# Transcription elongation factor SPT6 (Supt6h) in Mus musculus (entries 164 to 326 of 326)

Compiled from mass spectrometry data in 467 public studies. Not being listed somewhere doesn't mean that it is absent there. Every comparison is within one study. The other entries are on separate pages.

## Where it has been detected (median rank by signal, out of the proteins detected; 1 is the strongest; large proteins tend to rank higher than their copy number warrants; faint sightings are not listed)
- brain endothelial cells; rank 2600 of 6400 (2 studies, 1900 to 3300)
- intestinal organoids; rank 2400 of 5300 (2 studies, 1600 to 3200)
- gastric epithelial cells; rank 2200 of 4400 (1 study)
- cerebral microvessels; rank 1600 of 2300 (1 study)
- glomerulus; rank 2400 of 5100 (4 studies, 2300 to 2900)
- C2C12 myotubes; rank 2400 of 5400 (2 studies, 2400 to 2500)
- reprogrammed hepatocytes; rank 2100 of 3800 (1 study)
- heart; rank 2500 of 5400 (6 studies, 1300 to 3400)
- marginal zone B cells; rank 2400 of 4900 (1 study)
- stomach; rank 3000 of 7700 (3 studies, 1300 to 3700)
- splenic marginal zone B cells; rank 2400 of 4900 (1 study)
- alveolar type 2 cells; rank 2100 of 3700 (1 study)
- liver; rank 2600 of 5700 (40 studies, middle half 1900 to 3500)
- muscle stem cells; rank 2600 of 5900 (2 studies, 2500 to 2700)
- small cell lung cancer cells; rank 2600 of 5700 (1 study)
- pancreatic islets; rank 2700 of 5900 (5 studies, 700 to 3700)
- AML12 cells; rank 2200 of 4100 (3 studies, 1800 to 2300)
- retinal progenitor cells; rank 2400 of 4700 (1 study)
- dorsal root ganglion; rank 3300 of 8800 (2 studies, 2600 to 4000)
- bone marrow-derived dendritic cells; rank 2000 of 3200 (1 study)
- hematopoietic progenitor cells; rank 2900 of 6600 (1 study)
- Y1 cells; rank 2100 of 3400 (1 study)
- dentate gyrus granule cell layer; rank 2200 of 3700 (1 study)
- macrophages; rank 2700 of 5500 (2 studies, 2500 to 2900)
- cerebral cortex; rank 2900 of 6600 (5 studies, 1600 to 4500)
- lens; rank 2000 of 3200 (1 study)
- pancreas; rank 2700 of 5300 (2 studies, 1800 to 3500)
- astrocytes; rank 3000 of 6800 (2 studies, 3000 to 3100)
- thalamus; rank 3500 of 8800 (1 study)
- fetal liver HSPCs; rank 2300 of 3800 (1 study)
- prefrontal cortex; rank 3000 of 6200 (1 study)
- brain; rank 3000 of 6000 (19 studies, middle half 2400 to 3800)
- cancer-associated fibroblasts; rank 2900 of 5500 (1 study)
- thoracic aorta; rank 3500 of 7900 (1 study)
- colon (Mus musculus with Citrobacter rodentium); rank 2700 of 4700 (1 study)
- kidney; rank 3000 of 5900 (15 studies, middle half 2100 to 3400)
- pancreatic cancer organoids; rank 2800 of 5100 (1 study)
- liver-recruited macrophages; rank 2700 of 4600 (1 study)
- tenocytes; rank 3100 of 6200 (1 study)
- heart left ventricle; rank 2900 of 5100 (1 study)
- pericytes; rank 2800 of 5000 (1 study)
- Hoxb8 progenitor cells; rank 2800 of 4800 (1 study)
- hippocampus; rank 3300 of 6600 (8 studies, middle half 2100 to 3800)
- epididymal white adipose tissue; rank 3200 of 6200 (3 studies, 2900 to 3600)
- brown adipose tissue; rank 3000 of 5300 (4 studies, 2700 to 3600)
- nucleus pulposus; rank 2700 of 4300 (1 study)
- oocytes; rank 2900 of 4700 (2 studies, 2500 to 3300)
- paw skin; rank 3500 of 6900 (2 studies, 3300 to 3700)
- cultured microglia; rank 3600 of 7000 (1 study)
- striatum; rank 3500 of 6500 (3 studies, 2100 to 3700)
- mast cells; rank 3500 of 6600 (1 study)
- small intestine; rank 3400 of 6000 (2 studies, 3300 to 3500)
- large intestine; rank 3800 of 7300 (1 study)
- splenic red pulp macrophages; rank 3500 of 6400 (1 study)
- subcutaneous white adipose tissue; rank 3700 of 7100 (2 studies, 3400 to 4100)
- adipose tissue; rank 3600 of 6500 (1 study)
- small intestine epithelium; rank 3100 of 4900 (1 study)
- cardiomyocytes; rank 3400 of 5800 (2 studies, 3200 to 3600)
- cerebellum; rank 3700 of 6600 (5 studies, 2700 to 4100)
- kidney tubules; rank 3600 of 6100 (2 studies, 3400 to 3800)
- diaphragm; rank 3800 of 6100 (1 study)
- hippocampal neurons; rank 4200 of 7300 (2 studies, 3800 to 4600)
- gonadal adipose tissue; rank 4000 of 6400 (1 study)
- gonadal white adipocytes; rank 4500 of 7600 (1 study)
- hypothalamus; rank 4400 of 7100 (3 studies, 4400 to 5000)
- spinal cord; rank 4500 of 6900 (1 study)
- sciatic nerve; rank 4800 of 7000 (3 studies, 3700 to 4900)

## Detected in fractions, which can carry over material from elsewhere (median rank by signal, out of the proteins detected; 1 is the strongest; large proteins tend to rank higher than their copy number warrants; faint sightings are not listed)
- embryonic fibroblasts, chromatin gradient fraction 5; rank 56 of 570 (1 study)
- early differentiated embryonic stem cells, chromatin; rank 200 of 4200 (1 study)
- forebrain excitatory neurons, nucleus; rank 180 of 2100 (1 study)
- epiblast stem cells, chromatin; rank 250 of 4000 (1 study)
- liver, nucleus; rank 240 of 2800 (1 study)
- embryonic stem cells, chromatin; rank 330 of 3400 (6 studies, 210 to 640)
- brain, pericentric heterochromatin; rank 350 of 2800 (1 study)
- pancreas, soluble fraction; rank 420 of 4000 (1 study)
- liver, nuclear extract; rank 560 of 6500 (1 study)
- liver, pericentric heterochromatin; rank 350 of 2100 (1 study)
- pluripotent stem cells, chromatin; rank 560 of 5600 (1 study)
- embryonic stem cells, nucleus; rank 500 of 4200 (3 studies, 200 to 940)
- brain, nucleus; rank 440 of 3100 (1 study)
- bone marrow, cytoplasm; rank 750 of 8000 (1 study)
- lung, nuclear extract; rank 750 of 7400 (1 study)
- stem cells, chromatin; rank 600 of 4600 (1 study)
- embryonic stem cells, nuclear extract; rank 520 of 3200 (2 studies, 420 to 620)
- kidney, nuclear extract; rank 820 of 7200 (1 study)
- embryonic fibroblasts, chromatin gradient fraction 4; rank 460 of 1900 (1 study)
- embryonic stem cells, cytosol; rank 640 of 3300 (1 study)
- pachytene/diplotene/diakinesis spermatocytes, chromatin; rank 610 of 2000 (1 study)
- iKras PDAC cells, RNA-bound proteins (OOPS interface); rank 740 of 2600 (1 study)
- retina outer nuclear layer, outer nuclear layer; rank 900 of 3200 (1 study)
- C2C12 cells, nucleus; rank 1200 of 5800 (1 study)
- mesothelial cells, cytosol; rank 1200 of 4200 (1 study)

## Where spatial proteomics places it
- nucleus, including nuclear pore complex; cortical neurons
- nuclear pore complex/nuclear; primary neurons
- nucleus; liver

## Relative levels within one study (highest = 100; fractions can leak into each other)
- thymus 100, spleen 49, lung 3
- blastocyst 100, morula 85, 8-cell embryo 79, MII oocytes 61, down to late 2-cell embryo 42
- microglia 100, cultured microglia 23, BV-2 cells 23
- bone marrow 100, spleen 85, lung 66, stomach 62, down to heart 47
- fractions of neural stem cells: nucleus 100, cytosol 15, whole 12

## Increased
- 8-cell embryo vs 4-cell embryo [mouse oocytes and preimplantation embryos]: 1.7-fold (n=3)
- blastocyst vs full-grown oocyte [blastocysts from C57BL/6J female x PWK/PhJ male mice, cultured in vitro from 8-cell embryos vs full-grown oocytes of C57BL/6J female mice]: 3.4-fold (n=2)
- 48 h of epiblast-like cell induction vs untreated [mouse embryonic stem cells (E14TG2a) differentiated towards epiblast-like cells]: 1.8-fold (n=4)
- 72 h of epiblast-like cell induction vs untreated [mouse embryonic stem cells (E14TG2a) differentiated towards epiblast-like cells]: 1.6-fold (n=4)
- epiblast-like stem cells (72 h) vs 2iL ground state [mouse E14Tg2a embryonic stem cells]: 1.6-fold (n=3)
- K6W-Ub transgenic vs wild type, at postnatal day 1 [whole lenses of postnatal day 1 C57BL/6J mice]: 1.3-fold (n=3)
- postnatal day 30 vs postnatal day 1, wild type [whole lenses of postnatal day 30 C57BL/6J mice vs whole lenses of postnatal day 1 C57BL/6J mice]: 1.6-fold (n=3)
- hepatocyte-specific Atg7 knockout vs control [cytoplasmic fraction of livers from 3-month-old C57BL/6 mice]: 2-fold
- hepatocyte Atg7 knockout with p62 S351A vs control [cytoplasmic fraction of livers from 3-month-old C57BL/6 mice]: 2-fold
- 4F mini-oocytes (day 21) vs in vivo fully grown oocytes [oocyte-like cells (mini-oocytes) induced in culture from mouse embryonic stem cells vs fully grown oocytes collected from ovaries of mice]: 1.6-fold (n=3)
- valinomycin vs vehicle [mouse NIH-3T3 fibroblasts]: 3.1-fold (n=3)
- Ube2h conditional knockout (Vav1-Cre) vs wild type [sorted blood reticulocytes of mice]: 1.3-fold (n=3)
- early pachytene vs zygotene spermatocytes [sorted male germ cells from mouse testis]: 1.6-fold (n=3)

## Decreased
- trametinib plus nintedanib (3 days) vs untreated [secreted proteins in concentrated culture supernatant of mouse 9091 pancreatic cancer cells]: 2.7-fold (n=3)
- Compound 27 Elovl1 inhibitor (7 days) vs vehicle [membrane fraction of bone marrow cells from INR leukemic mice co-cultured with bone marrow endothelial cells]: 1.7-fold (n=3)
- DSS colitis day 80 vs healthy [decellularized extracellular matrix of colon from mice]: 2.1-fold (n=5)
- postnatal day 1 vs embryonic day 15.5, wild type [whole lenses of postnatal day 1 C57BL/6J mice vs whole lenses of embryonic day 15.5 C57BL/6J mice]: 1.4-fold (n=3)
- IgE and IL-4 vs untreated [cultured primary mouse mast cells]: 1.7-fold (n=4)
- IgE, IL-4 and IL-33 vs untreated [cultured primary mouse mast cells]: 1.5-fold (n=4)
- P0 vs E17 [neocortex lysate of CD-1 mice]: 2-fold (n=3)
- 24 h 2D culture of primary hepatocytes vs whole liver [primary hepatocytes isolated from liver of adult male C57BL/6NTac mice and 2D-cultured vs liver of adult male C57BL/6NTac mice]: 3.1-fold (n=8)
- Mov10l1 conditional knockout vs littermate control [testes of adult mice]: 1.8-fold (n=5)

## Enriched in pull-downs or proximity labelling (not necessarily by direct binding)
- EdU pulse-chase (2 h) vs DMSO control with 2 h chase [streptavidin pull-downs of EdU-labelled DNA-bound proteins from murine polyomavirus-infected C57 mouse embryonic fibroblasts]: 3.4-fold (n=5)
- TET1 pull-down from wild-type cells vs Tet1 knockout cells [anti-TET1 ChIP-MS pull-downs from mouse embryonic stem cells grown in serum plus LIF]: 2.3-fold (n=3)
- anti-RNAPII pull-down vs IgG control, DMSO-treated cells [immunoprecipitates from mouse DPY30-mAID embryonic stem cells]: 6.5-fold (n=3)
- anti-RNAPII pull-down vs IgG control, auxin-treated cells (8 h) [immunoprecipitates from mouse DPY30-mAID embryonic stem cells]: 6.8-fold (n=3)
- EU-labelled vs no-EU control, 0 h of NANOG degradation [EU-RNA click-chemistry pull-downs from mouse embryonic stem cells]: 2.3-fold (n=3)
- EU-labelled vs no-EU control, 2 h of NANOG degradation [EU-RNA click-chemistry pull-downs from mouse embryonic stem cells]: 3.8-fold (n=3)
- EU-labelled vs no-EU control, 6 h of NANOG degradation [EU-RNA click-chemistry pull-downs from mouse embryonic stem cells]: 3.2-fold (n=3)
- TRF2 ChIP vs IgG ChIP [ChIP pull-downs of crosslinked chromatin from mouse liver]: 99-fold (n=4)
- pSer2-RNAPII pull-down vs IgG control [anti-pSer2-RNAPII immunoprecipitates from mouse embryonic fibroblasts vs anti-IgG control immunoprecipitates from mouse embryonic fibroblasts]: quantified only in pSer2-RNAPII IP (n=3)

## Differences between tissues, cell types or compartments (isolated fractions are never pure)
- brain capillary fraction vs whole brain lysate [Mus musculus]: 1.8-fold higher (n=4)
- isolated brain endothelial cells vs full brain tissue [Mus musculus]: 3.5-fold higher (n=4)
- cerebellum vs frontal cortex [Mus musculus]: 1.5-fold higher (n=8)
- kidney vs liver, ZT4 [Mus musculus nuclear extract]: 1.6-fold lower (n=3)
- lung vs liver, ZT7 [Mus musculus nuclear extract]: 1.7-fold lower (n=3)
- nucleus vs whole cell input [mouse neural stem cells]: 8.6-fold higher (n=4)
- nucleus vs cytosol [mouse neural stem cells]: 6.5-fold higher (n=4)
- podocytes vs endothelial cells [Mus musculus]: 1.9-fold lower (n=5)
- outer nuclear layer vs photoreceptor segments, in control mice [Mus musculus]: 12-fold higher (n=6)
- TIS vs parental cell lysate [Mus musculus T-cell blasts]: 22-fold lower (n=3)
- thymus vs spleen [Mus musculus]: 1.8-fold higher (n=3)

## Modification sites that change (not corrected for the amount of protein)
- S12 phosphorylation (Q62383): P301S (PS19) tauopathy model vs wild type [brain (anterior left hemisphere) of mice]: 1.6-fold lower (n=4)
- S1535 phosphorylation (Q62383): 72 h of epiblast-like cell induction vs untreated [mouse embryonic stem cells (E14TG2a) differentiated towards epiblast-like cells]: 2.6-fold higher (n=4)
- S91 phosphorylation (Q62383): insulin (100 nM, 10 min) vs no insulin, in control cells [mouse 3T3-L1 adipocytes differentiated in culture]: 2.3-fold higher (n=6)
- S91 phosphorylation (Q62383): insulin (100 nM, 10 min) vs no insulin, in dexamethasone-treated cells [mouse 3T3-L1 adipocytes differentiated in culture]: 1.6-fold higher (n=4)
- S91 phosphorylation (Q62383): insulin (100 nM, 10 min) vs no insulin, in MPQ-treated cells [mouse 3T3-L1 adipocytes differentiated in culture]: 2.9-fold higher (n=4)
- S91 phosphorylation (Q62383): insulin (100 nM, 10 min) vs no insulin, in antimycin A-treated cells [mouse 3T3-L1 adipocytes differentiated in culture]: 2.1-fold higher (n=4)
- S91 phosphorylation (Q62383): chronic insulin vs untreated, both insulin-stimulated [mouse 3T3-L1 adipocytes differentiated in culture]: 3.4-fold lower (n=4)
- S91 phosphorylation (Q62383): Ybx1 shRNA knockdown vs non-targeting shRNA [mouse Ba/F3 pro-B cells expressing JAK2 V617F]: 2.1-fold higher (n=4)
- S91 phosphorylation (Q62383): 4OHT induction of cRAF-ErT2 (2 h) vs non-induced, both with DMSO [Erk1-knockout, Erk2-null mouse embryonic stem cells expressing analogue-sensitive Erk2 Q103A and inducible cRAF-ErT2]: 2.7-fold higher (n=3)
- T1523 phosphorylation (Q62383): EPO vs untreated, wild-type JAK2 [mouse Ba/F3 pro-B cells expressing JAK2]: 1.8-fold lower (n=4)
- T1523 phosphorylation (Q62383): BVD-523 vs no inhibitor, Erk1 R84S, day 3 [mouse NIH3T3 cell clones stably expressing human Erk1]: 3.1-fold lower (n=3)
- T1532 and/or S1535 phosphorylation (Q62383): EPO vs untreated, wild-type JAK2 [mouse Ba/F3 pro-B cells expressing JAK2]: 3.8-fold lower (n=4)
- T1532 and/or S1535 phosphorylation (Q62383): ruxolitinib and EPO vs EPO alone, wild-type JAK2 [mouse Ba/F3 pro-B cells expressing JAK2]: 3.7-fold higher (n=4)
- T1532 and/or S1535 phosphorylation (Q62383): day 3 vs day 1 after plating, Erk1 R84S [mouse NIH3T3 cell clones stably expressing human Erk1]: 1.9-fold higher (n=3)
- T1532 and/or S1535 phosphorylation (Q62383): BVD-523 vs no inhibitor, Erk1 R84S, day 3 [mouse NIH3T3 cell clones stably expressing human Erk1]: 4.3-fold lower (n=3)
- T1539 phosphorylation (Q62383): BCNU and auranofin (2 h) vs untreated, both stimulated with insulin [3T3-L1 adipocytes differentiated in culture from fibroblasts]: 3-fold lower (n=4)
- T1539 phosphorylation (Q62383): EPO vs untreated, wild-type JAK2 [mouse Ba/F3 pro-B cells expressing JAK2]: 2.9-fold lower (n=4)
- T1539 phosphorylation (Q62383): ruxolitinib and EPO vs EPO alone, wild-type JAK2 [mouse Ba/F3 pro-B cells expressing JAK2]: 1.8-fold higher (n=4)
- T1539 phosphorylation (UID209419): 1 Gy X-rays vs unirradiated, 5 min after irradiation [mouse IB10 embryonic stem cells]: 2.1-fold lower (n=6)
- T1718 phosphorylation (Q62383): full-length Fgfr2 overexpression vs GFP [mouse NMuMG mammary epithelial cells stably expressing the indicated construct]: 5.6-fold higher (n=4)
- T1718 phosphorylation (Q62383): Fgfr2 lacking exon 18 overexpression vs GFP [mouse NMuMG mammary epithelial cells stably expressing the indicated construct]: 3.7-fold higher (n=4)